Title: acanb, Aggrecan b in Danio rerio [F8W252]

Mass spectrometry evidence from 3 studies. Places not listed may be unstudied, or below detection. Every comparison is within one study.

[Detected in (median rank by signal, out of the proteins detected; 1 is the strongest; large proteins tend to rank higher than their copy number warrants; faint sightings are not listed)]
  larval trunk | #93 of 5700 (1 study)
  medulla oblongata | #180 of 580 (1 study)
  larva | #3100 of 6000 (1 study)